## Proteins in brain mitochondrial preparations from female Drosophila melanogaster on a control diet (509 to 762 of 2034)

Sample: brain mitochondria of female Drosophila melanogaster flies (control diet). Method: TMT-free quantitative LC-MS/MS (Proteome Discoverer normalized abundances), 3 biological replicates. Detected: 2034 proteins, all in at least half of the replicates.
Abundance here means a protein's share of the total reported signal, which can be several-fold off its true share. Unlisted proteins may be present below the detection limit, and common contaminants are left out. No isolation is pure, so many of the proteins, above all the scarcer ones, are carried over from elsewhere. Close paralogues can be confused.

gene	description	amount (%)
Vha68-2	V-type proton ATPase catalytic subunit A isoform 2	0.031
CG9132	NECAP-like protein CG9132	0.031
Gale	UDP-glucose 4-epimerase	0.03
RpS28b	Small ribosomal subunit protein eS28	0.03
ple	Tyrosine 3-monooxygenase	0.03
rtp	MORN repeat-containing protein 4 homolog	0.03
Plc21C	1-phosphatidylinositol 4,5-bisphosphate phosphodiesterase classes I and II	0.03
CG10135	MIP06012p	0.03
BcDNA:HL07910	RNA helicase	0.03
prtp	Thioredoxin domain-containing protein 5 homolog	0.03
DCTN2-p50	Dynactin subunit 2	0.03
Stip1	Stress-induced-phosphoprotein 1	0.03
RpS10b	Small ribosomal subunit protein eS10B	0.03
HmgD	High mobility group protein D	0.03
ND-23	NADH dehydrogenase (ubiquinone) 23 kDa subunit	0.03
Act42A	Actin-42A	0.03
Gcat	2-amino-3-ketobutyrate coenzyme A ligase, mitochondrial	0.03
KaiR1D	Kainate-type ionotropic glutamate receptor subunit 1D	0.03
Rpn5	GH11341p	0.029
Irp-1B	Citrate hydro-lyase	0.029
Q9VWV5	5' nucleotidase B, isoform G	0.029
nonA	Protein no-on-transient A	0.029
Idgf6	Imaginal disk growth factor 6	0.029
Dmel\CG9150	Uncharacterized protein	0.029
RpL21	60S ribosomal protein L21	0.029
Nfs1	Cysteine desulfurase, mitochondrial	0.029
Gdh	Glutamate dehydrogenase, mitochondrial	0.029
Dmel\CG1635	LD44914p	0.029
Cpr	NADPH--cytochrome P450 reductase	0.029
Dmel\CG9360	RH17287p	0.029
ben	Ubiquitin-conjugating enzyme E2 N	0.029
LanA	Laminin subunit alpha	0.029
Fas1	Fasciclin 1, isoform C	0.029
Arf1	ADP-ribosylation factor 1	0.029
glo	AT27789p	0.029
Rpt5	26S proteasome regulatory complex subunit p50	0.029
RpS15	40S ribosomal protein S15	0.028
Tina-1	Troponin C-akin-1 protein	0.028
HINT1	Histidine triad nucleotide binding protein 1, isoform A	0.028
CG18429	GH19985p	0.028
Crk	Adapter molecule Crk	0.028
CaBP1	Protein disulfide-isomerase A6 homolog	0.028
yps	LD37574p	0.028
Nc73EF	Neural conserved at 73EF, isoform I	0.028
RpL7A	Large ribosomal subunit protein eL8	0.028
Ank	isoform B	0.028
Prosalpha4	Proteasome subunit alpha type-7-1	0.028
SerRS	Seryl-tRNA synthetase	0.028
Ntf-2	NTF2-related export protein	0.028
Usp5	Ubiquitin carboxyl-terminal hydrolase	0.028
bol	Boule, isoform F	0.028
VhaAC39-1	V-type proton ATPase subunit d 1	0.028
Tomosyn	isoform C	0.028
metro	Menage a trois, isoform A	0.028
ND-20	Probable NADH dehydrogenase [ubiquinone] iron-sulfur protein 7, mitochondrial	0.027
BcDNA:RH51268	RE58036p	0.027
Nmdmc	Bifunctional methylenetetrahydrofolate dehydrogenase/cyclohydrolase, mitochondrial	0.027
rl	Mitogen-activated protein kinase ERK-A	0.027
Klc	Kinesin light chain	0.027
roh	Reduction of Rh1, isoform A	0.027
RpS26	Small ribosomal subunit protein eS26	0.027
cher	Cheerio, isoform O	0.027
eIF3a	Eukaryotic translation initiation factor 3 subunit A	0.027
tmod	Tropomodulin, isoform N	0.027
rin	AT27578p	0.027
Liprin-alpha	isoform E	0.027
RpS5a	Small ribosomal subunit protein uS7A	0.027
RpL15	Large ribosomal subunit protein eL15	0.027
CCT5	Chaperonin containing TCP1 subunit 5, isoform A	0.027
Dmel\CG32544	Uncharacterized protein, isoform A	0.027
Ras85D	Ras-like protein 1	0.027
Jupiter	Microtubule-associated protein Jupiter	0.027
HIP	Hsc70-interacting protein 1	0.027
Fundc1	RE45833p	0.027
His2Av	Histone H2A.v	0.026
Prat2	Amidophosphoribosyltransferase	0.026
Cisd	CDGSH iron-sulfur domain protein	0.026
wdb	Widerborst, isoform H	0.026
Mlc2	Myosin regulatory light chain 2	0.026
Hn	Protein henna	0.026
wal	Electron transfer flavoprotein subunit alpha	0.026
se	Pyrimidodiazepine synthase	0.026
PIP4K	Phosphatidylinositol 5-phosphate 4-kinase, isoform A	0.026
Rpn11	26S proteasome non-ATPase regulatory subunit 14	0.026
TFAM	Mitochondrial transcription factor A, isoform B	0.025
CG3996	TBC1 domain family member 30	0.025
ALiX	ALG-2 interacting protein X	0.025
me31B	ATP-dependent RNA helicase me31b	0.025
trp	Transient receptor potential protein	0.025
tzn	Tenzing norgay, isoform B	0.025
Afg3l2	AFG3 like matrix AAA peptidase subunit 2, isoform A	0.025
vig	LD07162p	0.025
Chchd3	Coiled-coil-helix-coiled-coil-helix domain containing 3	0.025
ND-ASHI	NADH dehydrogenase [ubiquinone] 1 beta subcomplex subunit 8, mitochondrial	0.025
Hsp67Bc	Heat shock protein 67B3	0.025
Arp1	Actin-related protein 1	0.025
Dmel\CG15894	Uncharacterized protein, isoform B	0.025
Est-6	Esterase-6	0.025
Pka-R1	Protein kinase, cAMP-dependent, regulatory subunit type 1, isoform V	0.025
RpL32	Large ribosomal subunit protein eL32	0.024
sqd	RNA-binding protein squid	0.024
Etf-QO	Electron transfer flavoprotein-ubiquinone oxidoreductase	0.024
kcc	Kazachoc, isoform G	0.024
Synd	LD46328p	0.024
eIF4H1	Eukaryotic translation initiation factor 4H1, isoform C	0.024
Men-b	Malic enzyme	0.024
hoip	NHP2-like protein 1 homolog	0.024
Ref1	LD24793p	0.024
Uch	Ubiquitin carboxyl-terminal hydrolase	0.024
Adgf-D	Adenosine deaminase	0.024
Rab2	Ras-related protein Rab-2	0.023
Aldh7A1	Aldehyde dehydrogenase 7 family member A1	0.023
Dmel\CG4115	LD12305p	0.023
Vha14-1	V-type proton ATPase subunit F 1	0.023
Dmel\CG11151	GEO07753p1	0.023
Arc42	Short-chain specific acyl-CoA dehydrogenase, mitochondrial	0.023
Taldo	Probable transaldolase	0.023
Rab1	FI01544p	0.023
Pgd	6-phosphogluconate dehydrogenase, decarboxylating	0.023
Pkc53E	Protein kinase C, brain isozyme	0.023
Cand1	Cullin-associated NEDD8-dissociated protein 1	0.023
CG117799	Mitochondrial import inner membrane translocase subunit TIM44	0.023
Fdh	Alcohol dehydrogenase class-3	0.023
Rcc1	Regulator of chromosome condensation	0.022
Ost48	Dolichyl-diphosphooligosaccharide--protein glycosyltransferase 48 kDa subunit	0.022
Cka	Connector of kinase to AP-1, isoform E	0.022
RpS27	40S ribosomal protein S27	0.022
Dmel\CG3609	Trans-1,2-dihydrobenzene-1,2-diol dehydrogenase	0.022
ND-ACP	Acyl carrier protein	0.022
RpL7	Large ribosomal subunit protein uL30	0.022
Ykt6	LD34211p	0.022
Prosbeta1	Proteasome subunit beta	0.022
Hmu	Adipocyte plasma membrane-associated protein Hemomucin	0.022
Uch-L5	Ubiquitin carboxyl-terminal hydrolase	0.022
Inos	Inositol-3-phosphate synthase	0.022
eIF3i	Eukaryotic translation initiation factor 3 subunit I	0.022
Dmel\CG31140	Diacylglycerol kinase	0.022
Dmel\CG4467	Uncharacterized protein, isoform B	0.022
RpS15Aa	Small ribosomal subunit protein uS8A	0.022
eEF1delta	Probable elongation factor 1-delta	0.022
Ldh	L-lactate dehydrogenase	0.022
Ms	Dromyosuppressin	0.022
Ak2	Adenylate kinase 2	0.022
Vinc	Vinculin	0.022
Dek	isoform B	0.022
cl	Thioredoxin domain-containing protein 17	0.021
Galk	GH11113p	0.021
OstDelta	Dolichyl-diphosphooligosaccharide--protein glycosyltransferase subunit 2	0.021
AspRS-m	Aspartyl-tRNA synthetase, mitochondrial, isoform D	0.021
Tom70	FI03495p	0.021
Akap200	A-kinase anchor protein 200	0.021
Dhpr	Dihydropteridine reductase	0.021
EloB	Elongin B	0.021
Sap-r	BcDNA.GH08312	0.021
bsk	Stress-activated protein kinase JNK	0.021
DmTOM1	GH05942p	0.021
Dmel\CG7646	Uncharacterized protein, isoform A	0.021
Gycbeta100B	Guanylate cyclase	0.021
GCS2alpha	Glucosidase II subunit alpha	0.021
Dmel\CG8778	SD19268p	0.021
Lsp2	Larval serum protein 2	0.021
Rpn3	Probable 26S proteasome non-ATPase regulatory subunit 3	0.021
Dmel\CG7781	GEO08076p1	0.021
shrb	Charged multivesicular body protein 4	0.021
Dmel\CG13887	Endoplasmic reticulum transmembrane protein	0.021
Sh3beta	isoform E	0.021
26-29-p	26-29kD-proteinase	0.02
GRP170	EG:25E8.1 protein	0.02
CG3107	Presequence protease, mitochondrial	0.02
GstO2	Glutathione S transferase O2, isoform B	0.02
Prosbeta7	Proteasome subunit beta type-4	0.02
Cyt-b5	Cytochrome b5	0.02
Rab5	Ras-related protein Rab5	0.02
fipi	Factor of interpulse interval	0.02
anon-EST:Posey214	Complex I-9kD	0.02
Dmel\CG4612	LD36772p	0.02
VhaM9.7-a	V-type proton ATPase subunit	0.02
CtsF	Cathepsin F	0.02
Hrs	Hepatocyte growth factor-regulated tyrosine kinase substrate	0.02
Dmel\CG9149	Acetyl-CoA acetyltransferase 2	0.02
shot	Short stop, isoform H	0.02
Fmr1	isoform G	0.02
Uggt	UDP-glucose:glycoprotein glucosyltransferase	0.02
Gbeta5	G protein beta subunit 5	0.02
EloC	Elongin-C	0.02
Dmel\CG1371	Nodal modulator 3	0.019
Set	Protein SET	0.019
Rpn10	26S proteasome non-ATPase regulatory subunit 4	0.019
UQCR-6.4	GEO11443p1	0.019
CaMKII	Calcium/calmodulin-dependent protein kinase	0.019
unc-104	Kinesin-like protein unc-104	0.019
tral	Trailer hitch, isoform H	0.019
Marf	Transmembrane GTPase Marf	0.019
Dmel\CG5946	NADH-cytochrome b5 reductase	0.019
CkIIbeta	Casein kinase II subunit beta	0.019
Su(var)205	Heterochromatin protein 1	0.019
GstD3	Inactive glutathione S-transferase D3	0.019
Mf	Mf5 protein	0.019
Rab32	isoform B	0.019
BVR	TA01656p1	0.019
Top2	DNA topoisomerase 2	0.019
RpL38	Large ribosomal subunit protein eL38	0.019
Dmel\CG4577	Uncharacterized protein, isoform B	0.019
Hsp27	Heat shock protein 27	0.019
UK114	RutC family protein UK114	0.019
cass	Apoptosis inhibitor 5 homolog	0.019
Inx2	Innexin inx2	0.019
SmD2	Probable small nuclear ribonucleoprotein Sm D2	0.019
cg7903	Uncharacterized protein, isoform A	0.019
Neb-cGP	isoform A	0.019
Drep2	DNAation factor-related protein 2, isoform B	0.019
Letm1	Mitochondrial proton/calcium exchanger protein	0.019
LanB1	Laminin subunit beta-1	0.019
Sep4	Septin 4, isoform A	0.018
Prp19	PRP19/PSO4 homolog	0.018
mfas	FI19380p1	0.018
Dmel\CG12279	Sulfurtransferase	0.018
Gip	Putative hydroxypyruvate isomerase	0.018
CG7483	Eukaryotic initiation factor 4A-III	0.018
Argk1	Arginine kinase 1	0.018
PPO1	tyrosinase	0.018
Prx3	Thioredoxin-dependent peroxide reductase, mitochondrial	0.018
VAChT	Vesicular acetylcholine transporter	0.018
Ppn	Papilin	0.018
Moe	Moesin/ezrin/radixin homolog 1	0.018
GlyRS	Glycine--tRNA ligase	0.018
CG12562	Aldose 1-epimerase	0.018
Arp3	Actin-related protein 3	0.018
mts	Serine/threonine-protein phosphatase PP2A	0.018
Uba2	SUMO-activating enzyme subunit	0.018
Gycalpha99B	Head-specific guanylate cyclase	0.017
Dab	Disabled, isoform F	0.017
RpL23A	FI01658p	0.017
Nsf2	Vesicle-fusing ATPase 2	0.017
Pfas	Phosphoribosylformylglycinamidine synthase	0.017
mRpL12	GM03767p	0.017
Cyfip	Cytoplasmic FMR1-interacting protein	0.017
anon-WO0118547.398	LD45254p	0.017
Hexo2	Beta-N-acetylhexosaminidase	0.017
bel	RNA helicase	0.017
eIF4B	Eukaryotic initiation factor 4B	0.017
Prosbeta4	Proteasome subunit beta	0.017
Dmel\CG42361	Uncharacterized protein	0.017
scrib	Scribble, isoform L	0.017
RpS21	Small ribosomal subunit protein eS21	0.017
eIF3e	Eukaryotic translation initiation factor 3 subunit E	0.017
Arpc1	Actin-related protein 2/3 complex subunit	0.017
Tom40	Mitochondrial import receptor subunit TOM40 homolog 1	0.017
mgr	Prefoldin subunit 3	0.017
Aos1	Activator of SUMO 1	0.017
lig	Lingerer, isoform K	0.017
Kap-alpha3	Importin subunit alpha	0.017
Dmel\CG1902	SD04017p	0.016
ND-B15	Complex I-B15	0.016